Homo sapiens SLFN13 (Schlafen family member 13) [Q68D06]

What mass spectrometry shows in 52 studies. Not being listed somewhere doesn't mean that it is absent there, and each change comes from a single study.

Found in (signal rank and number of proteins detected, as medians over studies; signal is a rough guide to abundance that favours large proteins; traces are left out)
testis; rank 940 of 2000 (1 study)
SEM cells; rank 2500 of 8100 (1 study)
OVCAR-8 cells; rank 3000 of 6600 (1 study)
MM.1S cells; rank 3500 of 7000 (3 studies, 2600 to 3500)
renal proximal tubular epithelial cells (Homo sapiens with BK polyomavirus); rank 3700 of 7500 (1 study)
renal proximal tubular epithelial cells; rank 3900 of 7500 (1 study)
germinal vesicle oocytes; rank 3500 of 6000 (1 study)
EBC-1 cells; rank 3900 of 7100 (1 study)
U1 cells (Homo sapiens with Human immunodeficiency virus 1); rank 4100 of 6400 (1 study)
Panc-1 cells; rank 4200 of 6600 (2 studies, 3600 to 4900)
prostate cancer organoids; rank 4500 of 7100 (1 study)
HMy2.C1R cells; rank 4700 of 7700 (1 study)
U937 cells; rank 4500 of 6800 (2 studies, 4200 to 4700)
induced pluripotent stem cells; rank 5200 of 8000 (6 studies, 4500 to 6500)
embryoid bodies; rank 5700 of 9500 (1 study)
Merkel cell carcinoma xenograft tumor (Homo sapiens with Mus musculus); rank 6000 of 11000 (1 study)
NCI-H660 cells; rank 5700 of 9500 (1 study)
iPSC-derived astrocytes (Homo sapiens with JC polyomavirus); rank 5100 of 7600 (1 study)
NCI-H929 cells; rank 5500 of 8500 (1 study)
mobilized peripheral blood CD34+ cells; rank 5500 of 8300 (1 study)
embryonic stem cells; rank 6100 of 8900 (1 study)
MDA-MB-468 cells; rank 7100 of 11000 (1 study)
iPSC-derived cardiomyocytes; rank 7600 of 11000 (1 study)

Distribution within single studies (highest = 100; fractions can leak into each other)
HCC38 cells 100, HCC1143 cells 78, T47D cells 66, BT-20 cells 57, down to CAL-51 cells 30
MDA-MB-453 cells 100, HCC1599 cells 65, HCC2157 cells 53, MDA-MB-231 cells 40, down to BT-549 cells 18
COG-LL-394h cells 100, COG-LL-319h cells 52, 380 cells 46, LC4-1 cells 37, down to A3 cells 5

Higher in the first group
primary B cells isolated from human peripheral blood and cultured; EBV infection (7 days) vs uninfected: 1.9x (n=3)
primary B cells isolated from human peripheral blood and cultured; EBV infection (14 days) vs uninfected: 1.9x (n=3)
human Calu-3 cells; SARS-CoV-2 infection (24 h) vs mock: 1.4x (n=3)
microdissected parenchymal regions of pancreas from pancreatic ductal adenocarcinoma patients; neoplastic parenchyma vs histologically healthy acinar parenchyma: 5.1x (n=9)
early-stage non-small cell lung cancer tumours; large cell neuroendocrine carcinoma vs adenocarcinoma: 2.6x (n=10)
human OCI-Ly8 diffuse large B cell lymphoma cells; DOT1L inhibitor plus EZH2 inhibitor vs DMSO: 1.6x (n=4)
human PaTu-8988T pancreatic cancer cells; 5 uM brequinar (24 h) vs DMSO: 1.6x (n=3)
laser-microdissected cells from formalin-fixed prostate tissue of a patient with signet ring cell carcinoma; signet ring carcinoma cells vs non-cancerous epithelial cells: quantified only in signet ring cells (n=3)

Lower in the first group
human 22Rv1 prostate cancer cells vs human RWPE-1 benign prostate epithelial cells; 22Rv1 prostate cancer cells vs benign RWPE-1 cells, both in MEM: quantified only in RWPE-1 MEM (n=3)
primary B cells isolated from human peripheral blood and cultured; EBV infection (2 days) vs uninfected: 1.4x (n=3)
10-week cortical organoids differentiated from human induced pluripotent stem cells vs human induced pluripotent stem cells (UCLiOO017-A-1 line); cortical organoids (IDMA medium) vs undifferentiated iPSCs: quantified only in iPSC (n=3)
embryoid bodies differentiated from human H9 embryonic stem cells vs human H9 embryonic stem cells; embryoid body differentiation vs undifferentiated stem cells: 1.8x (n=3)
embryoid bodies differentiated from human HS980 embryonic stem cells vs human HS980 embryonic stem cells; embryoid body differentiation vs undifferentiated stem cells: 1.4x (n=3)
human HCC827 lung adenocarcinoma cells; gefitinib-resistant HCC827/GR vs parental HCC827: quantified only in HCC827 parental (n=3)
human HMC3 microglia cells; PLD3 knockout vs wild type: 2.4x (n=3)
human hiPSC-derived Ngn2-induced neurons vs human hiPSCs; Ngn2-induced neurons (18 days) vs hiPSCs: 4.6x (n=2)
H9 human embryonic stem cells differentiating into induced neurons by NGN2 induction; day 2 vs day 0 of neuronal differentiation: 1.6x (n=2)
H9 human embryonic stem cells differentiating into induced neurons by NGN2 induction; day 4 vs day 0 of neuronal differentiation: 3.1x (n=2)
H9 human embryonic stem cells differentiating into induced neurons by NGN2 induction; day 6 vs day 0 of neuronal differentiation: 5.2x (n=2)
H9 human embryonic stem cells differentiating into induced neurons by NGN2 induction; day 8 vs day 0 of neuronal differentiation: 9.4x (n=2); this study has 2 more such comparisons
human KOLF2.1J iPSCs differentiated into neurons in culture; day 3 of neuronal differentiation vs undifferentiated iPSCs: 2.3x (n=5)
human KOLF2.1J iPSCs differentiated into neurons in culture; day 10 of neuronal differentiation vs undifferentiated iPSCs: quantified only in day 0 (n=5)
human KOLF2.1J iPSCs differentiated into neurons in culture; day 14 of neuronal differentiation vs undifferentiated iPSCs: 170x (n=5)
human KOLF2.1J iPSCs differentiated into neurons in culture; day 21 of neuronal differentiation vs undifferentiated iPSCs: 4.5x (n=5)
human JMSU1 bladder cancer cells; erdafitinib-resistant vs parental: 1.6x (n=3)
human LNCaP prostate cancer cells vs human RWPE-1 benign prostate epithelial cells; LNCaP prostate cancer cells vs benign RWPE-1 cells, both in MEM: quantified only in RWPE-1 MEM (n=3)
human MDA-MB-231 breast cancer cells; CD44 siRNA knockdown vs control: 1.3x (n=3)
human MM.1S multiple myeloma cells; palbociclib (24 h) vs DMSO: 1.6x (n=2)
human MM.1S multiple myeloma cells; YKL-06-102 (24 h) vs DMSO: 1.4x (n=2)
human MM.1S multiple myeloma cells; E14 (1 µM, 18 h) vs DMSO: 1.5x (n=4)
human PANC-1 pancreatic cancer cells; RMC-7977 (24 h) vs DMSO: 1.6x (n=3)
pancreatic cells differentiated in vitro from human embryonic stem cell line HUES8; day 59 duct-like organoids vs day 13 pancreatic progenitors: 1.4x (n=3)

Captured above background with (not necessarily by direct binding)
anti-FLAG pull-downs from human MDA-MB-231 cells; Flag-UBL3 pull-down vs Flag empty vector: quantified only in Flag-UBL3 (n=3)

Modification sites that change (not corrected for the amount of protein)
S170 phosphorylation (Q68D06): human 5637 bladder cancer cells; hypoxia and glucose deprivation vs normoxia and glucose-replete: 3.4x lower (n=3)
S170 phosphorylation (Q68D06): human NCI-H358 lung cancer cells; MRTX1257 (24 h) vs DMSO: 1.4x lower (n=4)
S170 phosphorylation (Q68D06): human OVCAR5 ovarian cancer cells; cisplatin for 24 h vs untreated, V5-CT45 cells: 2x lower (n=4)
S170 phosphorylation (Q68D06): human PANC-1 pancreatic carcinoma cells; vvDD-IL2 vaccinia virus infection vs mock: 1.7x lower (n=4)
S170 phosphorylation (Q68D06): human pluripotent stem cells differentiating into cerebral organoids; 4 days vs 0 min of differentiation: 2.3x lower (n=4)
S170 phosphorylation (Q68D06): human pluripotent stem cells differentiating into cerebral organoids; 8 days vs 0 min of differentiation: 2.3x lower (n=4)